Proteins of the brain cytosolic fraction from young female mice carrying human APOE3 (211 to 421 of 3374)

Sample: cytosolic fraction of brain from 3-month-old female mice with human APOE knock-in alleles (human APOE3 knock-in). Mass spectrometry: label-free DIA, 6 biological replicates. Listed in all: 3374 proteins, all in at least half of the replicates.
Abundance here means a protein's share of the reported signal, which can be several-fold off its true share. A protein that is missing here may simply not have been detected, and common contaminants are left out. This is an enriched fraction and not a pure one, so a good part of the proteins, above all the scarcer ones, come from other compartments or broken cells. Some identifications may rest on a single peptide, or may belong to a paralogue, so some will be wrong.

Glycerol-3-phosphate dehydrogenase 1-like protein (Gpd1l): 0.066%, usual location: cytoplasm; Serine/threonine-protein phosphatase 2A catalytic subunit beta isoform (Ppp2cb): 0.065%, found in 3 of 6, usual location: cytoplasm and nucleus; Band 4.1-like protein 1 (Epb41l1): 0.065%, usual location: cytoplasm and cytoskeleton; D-dopachrome decarboxylase (Ddt): 0.065%, usual location: cytoplasm; Dihydropyrimidinase-related protein 4 (Dpysl4): 0.065%, usual location: cytoplasm; 2',3'-cyclic-nucleotide 3'-phosphodiesterase (Cnp): 0.065%, usual location: membrane and melanosome; CB1 cannabinoid receptor-interacting protein 1 (Cnrip1): 0.064%; T-complex protein 1 subunit theta (Cct8): 0.064%, usual location: cytoplasm and cytoskeleton; Puromycin-sensitive aminopeptidase (Npepps): 0.063%, usual location: cytoplasm and cytosol.
Reticulon-4 (Rtn4): 0.063%, usual location: endoplasmic reticulum and cell membrane; Inorganic pyrophosphatase (Ppa1): 0.063%, usual location: cytoplasm; Coiled-coil-helix-coiled-coil-helix domain-containing protein 2 (Chchd2): 0.063%, usual location: nucleus and mitochondrion; Carbonyl reductase [NADPH] 1 (Cbr1): 0.062%, usual location: cytoplasm; Diphosphoinositol polyphosphate phosphohydrolase 1 (Nudt3): 0.062%, usual location: cytoplasm and nucleus; Bifunctional epoxide hydrolase 2 (Ephx2): 0.062%, usual location: cytoplasm and peroxisome; Proteasome subunit beta type-1 (Psmb1): 0.062%, usual location: cytoplasm and nucleus; Isocitrate dehydrogenase [NADP] cytoplasmic (Idh1): 0.061%, usual location: cytoplasm and cytosol; Alpha-internexin (Ina): 0.061%.
Cytoplasmic dynein 1 heavy chain 1 (Dync1h1): 0.06%, usual location: cytoplasm and cytoskeleton; Actin-related protein 2/3 complex subunit 3 (Arpc3): 0.06%, usual location: cytoplasm and cytoskeleton; F-actin-capping protein subunit alpha-2 (Capza2): 0.06%; Elongation factor 1-gamma (Eef1g): 0.06%; V-type proton ATPase subunit d 1 (Atp6v0d1): 0.06%, usual location: membrane and lysosome; Beta-arrestin-1 (Arrb1): 0.059%, usual location: cytoplasm and nucleus; F-actin-capping protein subunit beta (Capzb): 0.058%, usual location: cytoplasm and cytoskeleton; Destrin (Dstn): 0.058%; Dihydrolipoyl dehydrogenase, mitochondrial (Dld): 0.058%, usual location: mitochondrion and nucleus.
Actin-related protein 2/3 complex subunit 5-like protein (Arpc5l): 0.058%, usual location: cytoplasm and cytoskeleton; Heterogeneous nuclear ribonucleoproteins A2/B1 (Hnrnpa2b1): 0.058%, usual location: nucleus and nucleoplasm; GTP-binding nuclear protein Ran (Ran): 0.057%, usual location: nucleus and cytoplasm; Band 4.1-like protein 3 (Epb41l3): 0.057%, usual location: cytoplasm and cytoskeleton; Neutral alpha-glucosidase AB (Ganab): 0.056%, usual location: endoplasmic reticulum and Golgi; Creatine kinase U-type, mitochondrial (Ckmt1): 0.056%, usual location: mitochondrion; Synaptosomal-associated protein 47 (Snap47): 0.056%, usual location: endomembrane system and cytoplasm; Low molecular weight phosphotyrosine protein phosphatase (Acp1): 0.056%, usual location: cytoplasm; Actin-related protein 2/3 complex subunit 2 (Arpc2): 0.055%, usual location: cytoplasm and cytoskeleton.
Glyoxylate reductase/hydroxypyruvate reductase (Grhpr): 0.055%; Reticulon-1 (Rtn1): 0.055%, usual location: endoplasmic reticulum and Golgi; Dual specificity mitogen-activated protein kinase kinase 1 (Map2k1): 0.055%, usual location: cytoplasm and cytoskeleton; Endoplasmic reticulum chaperone BiP (Hspa5): 0.055%, usual location: endoplasmic reticulum and melanosome; Annexin A5 (Anxa5): 0.055%; Proteasome subunit beta type-2 (Psmb2): 0.055%, usual location: cytoplasm and nucleus; Phosphoserine aminotransferase (Psat1): 0.055%; Latexin (Lxn): 0.054%, usual location: cytoplasm; Brevican core protein (Bcan): 0.054%, usual location: secreted and extracellular space.
Peptidyl-prolyl cis-trans isomerase FKBP2 (Fkbp2): 0.054%, usual location: endoplasmic reticulum; Rap1 GTPase-GDP dissociation stimulator 1 (Rap1gds1): 0.054%, usual location: cytoplasm and cytosol; Ras-related C3 botulinum toxin substrate 2 (Rac2): 0.054%, found in 3 of 6, usual location: cytoplasm and membrane; Large ribosomal subunit protein eL13 (Rpl13): 0.053%, usual location: cytoplasm; Intercellular adhesion molecule 5 (Icam5): 0.053%, usual location: membrane; Heterogeneous nuclear ribonucleoprotein K (Hnrnpk): 0.053%, usual location: cytoplasm and nucleus; Alcohol dehydrogenase class-3 (Adh5): 0.053%, usual location: cytoplasm; Phosphoglucomutase-1 (Pgm1): 0.053%, usual location: cytoplasm; Large ribosomal subunit protein uL15 (Rpl27a): 0.053%, usual location: cytoplasm.
Thioredoxin-dependent peroxide reductase, mitochondrial (Prdx3): 0.053%, usual location: mitochondrion and cytoplasm; Aldo-keto reductase family 1 member A1 (Akr1a1): 0.053%, usual location: cytoplasm and cytosol; Glycogen phosphorylase, muscle form (Pygm): 0.053%; Protein-L-isoaspartate(D-aspartate) O-methyltransferase (Pcmt1): 0.052%, usual location: cytoplasm and cytosol; Ras-related protein Rab-11B (Rab11b): 0.052%, usual location: recycling endosome membrane and cytoplasmic vesicle; Small ribosomal subunit protein eS25 (Rps25): 0.052%, usual location: cytoplasm; Protein phosphatase 1 regulatory subunit 1B (Ppp1r1b): 0.052%, usual location: cytoplasm; Thiosulfate sulfurtransferase (Tst): 0.052%, usual location: mitochondrion; Electron transfer flavoprotein subunit beta (Etfb): 0.052%, usual location: mitochondrion.
Alpha-1-antitrypsin 1-4 (Serpina1d): 0.052%, usual location: secreted; Neuronal-specific septin-3 (Septin3): 0.051%, usual location: cytoplasm and cytoskeleton; Calcium-dependent secretion activator 1 (Cadps): 0.051%, usual location: synapse and cytoplasmic vesicle; Olfactory marker protein (Omp): 0.051%, usual location: cytoplasm; Cytosolic 10-formyltetrahydrofolate dehydrogenase (Aldh1l1): 0.051%, usual location: cytoplasm and cytosol; V-type proton ATPase 116 kDa subunit a 1 (Atp6v0a1): 0.051%, usual location: cytoplasmic vesicle and clathrin-coated vesicle membrane; Septin-5 (Septin5): 0.051%, usual location: cytoplasm and cytoskeleton; Proteasome subunit alpha type-1 (Psma1): 0.05%, usual location: cytoplasm and nucleus; Serine/threonine-protein phosphatase 2B catalytic subunit beta isoform (Ppp3cb): 0.05%, usual location: cytoplasm.
Small ribosomal subunit protein uS2 (Rpsa): 0.05%, usual location: cell membrane and cytoplasm; Proteasome subunit alpha type-7 (Psma7): 0.05%, usual location: cytoplasm and nucleus; Cysteine and glycine-rich protein 1 (Csrp1): 0.05%, usual location: nucleus; Glucose 1,6-bisphosphate synthase (Pgm2l1): 0.05%, usual location: cytoplasm and cytosol; Tropomyosin alpha-3 chain (Tpm3): 0.049%, usual location: cytoplasm and cytoskeleton; Transcriptional activator protein Pur-alpha (Pura): 0.049%, usual location: nucleus; Dihydrolipoyllysine-residue succinyltransferase component of 2-oxoglutarate dehydrogenase complex, mitochondrial (Dlst): 0.049%, usual location: mitochondrion and nucleus; Dihydropyrimidinase-related protein 5 (Dpysl5): 0.048%, usual location: cytoplasm; Synaptojanin-1 (Synj1): 0.048%, usual location: cytoplasm and perinuclear region.
Spectrin beta chain, non-erythrocytic 1 (Sptbn1): 0.048%, usual location: cytoplasm and cytoskeleton; ADP-ribosylation factor 5 (Arf5): 0.048%, usual location: Golgi and cytoplasm; Eukaryotic translation initiation factor 5A-1 (Eif5a): 0.048%, usual location: cytoplasm and nucleus; Mitogen-activated protein kinase 1 (Mapk1): 0.047%, usual location: cytoplasm and cytoskeleton; Secernin-1 (Scrn1): 0.047%, usual location: cytoplasm; Large ribosomal subunit protein eL22 (Rpl22): 0.047%, usual location: cytoplasm; Peptidyl-prolyl cis-trans isomerase B (Ppib): 0.047%, usual location: endoplasmic reticulum and melanosome; Ras-related protein Rab-6B (Rab6b): 0.047%, usual location: Golgi and endoplasmic reticulum; 2-oxoglutarate dehydrogenase complex component E1 (Ogdh): 0.047%, usual location: mitochondrion and nucleus.
T-complex protein 1 subunit delta (Cct4): 0.046%, usual location: cytoplasm and melanosome; T-complex protein 1 subunit beta (Cct2): 0.046%, usual location: cytoplasm; Ras-related protein Rab-6A (Rab6a): 0.046%, usual location: Golgi and cytoplasmic vesicle; Small ribosomal subunit protein uS13 (Rps18): 0.046%, usual location: cytoplasm; Hsc70-interacting protein (St13): 0.046%, usual location: cytoplasm; Succinate-semialdehyde dehydrogenase, mitochondrial (Aldh5a1): 0.046%, usual location: mitochondrion; ATP-citrate synthase (Acly): 0.046%, usual location: cytoplasm and cytosol; Stress-70 protein, mitochondrial (Hspa9): 0.046%, usual location: mitochondrion and nucleus; 5'(3')-deoxyribonucleotidase, cytosolic type (Nt5c): 0.046%, usual location: cytoplasm.
Large ribosomal subunit protein P1 (Rplp1): 0.045%; Myotrophin (Mtpn): 0.045%, usual location: cytoplasm and nucleus; V-type proton ATPase subunit H (Atp6v1h): 0.045%, usual location: cytoplasmic vesicle and clathrin-coated vesicle membrane; Oxidation resistance protein 1 (Oxr1): 0.045%, usual location: mitochondrion and nucleus; Glutathione S-transferase A4 (Gsta4): 0.045%, usual location: cytoplasm; V-type proton ATPase subunit D (Atp6v1d): 0.045%, usual location: membrane and cytoplasmic vesicle; Heat shock-related 70 kDa protein 2 (Hspa2): 0.045%, usual location: cytoplasm and cytoskeleton; T-complex protein 1 subunit gamma (Cct3): 0.045%, usual location: cytoplasm; Coronin-1A (Coro1a): 0.045%, usual location: cytoplasm and cytoskeleton.
Eukaryotic initiation factor 4A-II (Eif4a2): 0.044%; Small ribosomal subunit protein uS4 (Rps9): 0.044%, usual location: cytoplasm and nucleus; Serine--tRNA ligase, cytoplasmic (Sars1): 0.044%, usual location: cytoplasm and nucleus; Cytosolic non-specific dipeptidase (Cndp2): 0.044%, usual location: cytoplasm; Small ribosomal subunit protein eS10 (Rps10): 0.044%, usual location: cytoplasm and nucleus; Spliceosome RNA helicase Ddx39b (Ddx39b): 0.044%, usual location: nucleus and cytoplasm; Bleomycin hydrolase (Blmh): 0.044%, usual location: cytoplasm and cytoplasmic granule; Eukaryotic translation initiation factor 3 subunit A (Eif3a): 0.044%, usual location: cytoplasm and cytoskeleton; Succinyl-CoA:3-ketoacid coenzyme A transferase 1, mitochondrial (Oxct1): 0.044%, usual location: mitochondrion.
Methylmalonate-semialdehyde/malonate-semialdehyde dehydrogenase [acylating], mitochondrial (Aldh6a1): 0.044%, usual location: mitochondrion; Hexokinase-1 (Hk1): 0.044%, usual location: mitochondrion and cytoplasm; Obg-like ATPase 1 (Ola1): 0.044%, usual location: cytoplasm and nucleus; Succinate--CoA ligase [ADP-forming] subunit beta, mitochondrial (Sucla2): 0.043%, usual location: mitochondrion; Ubiquitin-like FUBI-ribosomal protein eS30 fusion protein (Fau): 0.043%, usual location: nucleus and cytoplasm; Phytanoyl-CoA hydroxylase-interacting protein (Phyhip): 0.043%; Platelet-activating factor acetylhydrolase IB subunit beta (Pafah1b1): 0.043%, usual location: cytoplasm and cytoskeleton; Electron transfer flavoprotein subunit alpha, mitochondrial (Etfa): 0.043%, usual location: mitochondrion; Acyl-coenzyme A thioesterase 9, mitochondrial (Acot9): 0.043%, usual location: mitochondrion.
Succinate--CoA ligase [ADP/GDP-forming] subunit alpha, mitochondrial (Suclg1): 0.042%, usual location: mitochondrion; Cytosol aminopeptidase (Lap3): 0.042%, usual location: cytoplasm; GTP-binding protein Di-Ras2 (Diras2): 0.042%, usual location: cell membrane; Histone H2A type 2-C (H2ac20): 0.042%, usual location: nucleus and chromosome; Pyruvate carboxylase, mitochondrial (Pc): 0.042%, usual location: mitochondrion; T-complex protein 1 subunit alpha (Tcp1): 0.042%, usual location: cytoplasm and cytosol; Syntaxin-1B (Stx1b): 0.042%, usual location: membrane; C-1-tetrahydrofolate synthase, cytoplasmic (Mthfd1): 0.042%, usual location: cytoplasm; Peptidyl-prolyl cis-trans isomerase D (Ppid): 0.042%, usual location: cytoplasm and nucleus.
PHD finger protein 24 (Phf24): 0.042%; ATP-dependent 6-phosphofructokinase, liver type (Pfkl): 0.042%, usual location: cytoplasm; Adenosylhomocysteinase (Ahcy): 0.042%, usual location: cytoplasm and melanosome; Brain acid soluble protein 1 (Basp1): 0.042%, usual location: cell membrane and cell projection; Putative adenosylhomocysteinase 3 (Ahcyl2): 0.042%, usual location: cytoplasm and microsome; Proteasome subunit alpha type-6 (Psma6): 0.042%, usual location: cytoplasm and nucleus; Glutathione S-transferase omega-1 (Gsto1): 0.041%, usual location: cytoplasm and cytosol; Alpha-centractin (Actr1a): 0.041%, usual location: cytoplasm and cytoskeleton; Acetyl-CoA acetyltransferase, mitochondrial (Acat1): 0.041%, usual location: mitochondrion.
Microtubule-associated protein 1B (Map1b): 0.041%, usual location: cytoplasm and cytoskeleton; Ras-related protein Rab-10 (Rab10): 0.041%, usual location: cytoplasmic vesicle membrane and Golgi; Histone H2B type 1-F/J/L (H2bc7): 0.041%, usual location: nucleus and chromosome; Small ribosomal subunit protein uS9 (Rps16): 0.041%, usual location: cytoplasm and nucleus; Ezrin (Ezr): 0.04%, usual location: apical cell membrane and cell projection; ATP synthase F(1) complex catalytic subunit beta, mitochondrial (Atp5f1b): 0.04%, usual location: mitochondrion; Ras GTPase-activating protein-binding protein 2 (G3bp2): 0.04%, usual location: cytoplasm and stress granule; Protein kinase C and casein kinase substrate in neurons protein 1 (Pacsin1): 0.04%, usual location: cytoplasm and cell projection; Synaptic vesicle membrane protein VAT-1 homolog-like (Vat1l): 0.04%.
ATP synthase F(1) complex subunit alpha, mitochondrial (Atp5f1a): 0.04%, usual location: mitochondrion and cell membrane; Serine/threonine-protein phosphatase 2A activator (Ptpa): 0.04%, usual location: cytoplasm and nucleus; Cathepsin D (Ctsd): 0.04%, usual location: lysosome and melanosome; Adenylyl cyclase-associated protein 1 (Cap1): 0.04%, usual location: cell membrane; Fatty acid-binding protein 5 (Fabp5): 0.04%, usual location: cytoplasm and nucleus; Serine/threonine-protein phosphatase PP1-alpha catalytic subunit (Ppp1ca): 0.04%, usual location: cytoplasm and nucleus; Poly(rC)-binding protein 1 (Pcbp1): 0.039%, usual location: nucleus and cytoplasm; Glutaredoxin-1 (Glrx): 0.039%, usual location: cytoplasm; Ferritin heavy chain (Fth1): 0.039%, usual location: cytoplasm and cytoplasmic vesicle.
Thioredoxin-like protein 1 (Txnl1): 0.039%, usual location: cytoplasm and nucleus; Elongation factor 1-beta (Eef1b): 0.039%; Dihydrolipoyllysine-residue acetyltransferase component of pyruvate dehydrogenase complex, mitochondrial (Dlat): 0.039%, usual location: mitochondrion; Ankyrin-2 (Ank2): 0.039%, usual location: cytoplasm and cytoskeleton; Coactosin-like protein (Cotl1): 0.039%, usual location: cytoplasm and cytoskeleton; High mobility group protein B1 (Hmgb1): 0.039%, usual location: nucleus and cytoplasm; Small ubiquitin-related modifier 2 (Sumo2): 0.039%, usual location: nucleus and pml body; Haloacid dehalogenase-like hydrolase domain-containing protein 2 (Hdhd2): 0.039%; 1-phosphatidylinositol 4,5-bisphosphate phosphodiesterase beta-1 (Plcb1): 0.039%, usual location: nucleus and cytoplasm.
Myelin proteolipid protein (Plp1): 0.038%, usual location: cell membrane and myelin membrane; Microtubule-associated protein RP/EB family member 3 (Mapre3): 0.038%, usual location: cytoplasm and cytoskeleton; Heterogeneous nuclear ribonucleoprotein U (Hnrnpu): 0.038%, usual location: nucleus and chromosome; Astrocytic phosphoprotein PEA-15 (Pea15): 0.038%, usual location: cytoplasm; Fatty acid synthase (Fasn): 0.038%, usual location: cytoplasm and melanosome; Dynactin subunit 2 (Dctn2): 0.038%, usual location: cytoplasm and cytoskeleton; Large ribosomal subunit protein eL6 (Rpl6): 0.038%, usual location: cytoplasm and cytosol; Calcineurin subunit B type 1 (Ppp3r1): 0.038%, usual location: cytoplasm and cytosol; Gamma-soluble NSF attachment protein (Napg): 0.038%, usual location: membrane and Golgi.
Heat shock protein 105 kDa (Hsph1): 0.038%, usual location: cytoplasm and nucleus; AP-2 complex subunit sigma (Ap2s1): 0.038%, usual location: cell membrane and membrane; Vesicle-associated membrane protein 2 (Vamp2): 0.038%, usual location: cytoplasmic vesicle and secretory vesicle; Ubiquitin carboxyl-terminal hydrolase 15 (Usp15): 0.037%, usual location: cytoplasm and nucleus; Beta-centractin (Actr1b): 0.037%, usual location: cytoplasm and cytoskeleton; Glutaminase kidney isoform, mitochondrial (Gls): 0.037%, usual location: mitochondrion and cytoplasm; Polyadenylate-binding protein 1 (Pabpc1): 0.037%, usual location: cytoplasm and stress granule; Vacuolar protein sorting-associated protein 35 (Vps35): 0.037%, usual location: cytoplasm and membrane; Small ribosomal subunit protein eS7 (Rps7): 0.037%, usual location: cytoplasm and cytoskeleton.
Mitogen-activated protein kinase 3 (Mapk3): 0.037%, usual location: cytoplasm and nucleus; Dynamin-2 (Dnm2): 0.037%, usual location: cytoplasm and cytoskeleton; S-formylglutathione hydrolase (Esd): 0.037%, usual location: cytoplasm and cytoplasmic vesicle; Glyoxalase domain-containing protein 4 (Glod4): 0.037%, usual location: mitochondrion; Large ribosomal subunit protein P2 (Rplp2): 0.037%; Neurocan core protein (Ncan): 0.037%, usual location: secreted; Galectin-related protein (Lgalsl): 0.037%; Hydroxyacylglutathione hydrolase, mitochondrial (Hagh): 0.037%, usual location: mitochondrion and cytoplasm; Ubiquitin carboxyl-terminal hydrolase 14 (Usp14): 0.036%, usual location: cytoplasm and cell membrane.
Synaptosomal-associated protein 25 (Snap25): 0.036%, usual location: cytoplasm and perinuclear region; 6-phosphogluconolactonase (Pgls): 0.036%, usual location: cytoplasm; Actin-related protein 2/3 complex subunit 5 (Arpc5): 0.036%, usual location: cytoplasm and cytoskeleton; Ras-related protein Rab-5C (Rab5c): 0.036%, usual location: cell membrane and early endosome membrane; Heterogeneous nuclear ribonucleoprotein D0 (Hnrnpd): 0.036%, usual location: nucleus and cytoplasm; Alpha-adducin (Add1): 0.036%, usual location: cytoplasm and cytoskeleton; Clathrin light chain A (Clta): 0.036%, usual location: cytoplasmic vesicle membrane and membrane; Beta-adducin (Add2): 0.036%, usual location: cytoplasm and cytoskeleton; Acylphosphatase-1 (Acyp1): 0.036%.
Long-chain-fatty-acid--CoA ligase ACSBG1 (Acsbg1): 0.036%, usual location: cytoplasm and cytoplasmic vesicle; 26S proteasome non-ATPase regulatory subunit 14 (Psmd14): 0.036%; CaM kinase-like vesicle-associated protein (Camkv): 0.036%, usual location: cell membrane and cytoplasmic vesicle membrane; Aldehyde dehydrogenase, mitochondrial (Aldh2): 0.036%, usual location: mitochondrion.